# Neurospora crassa NCU09228 Aminopeptidase [Q7S394]

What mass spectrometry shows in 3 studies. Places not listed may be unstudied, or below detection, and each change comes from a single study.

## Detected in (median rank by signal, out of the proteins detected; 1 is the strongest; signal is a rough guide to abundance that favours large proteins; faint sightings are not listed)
mycelium | no. 33 of 3600 (1 study)
conidia | no. 52 of 3600 (1 study)
cultured cells | no. 80 of 3200 (2 studies, 73 to 87)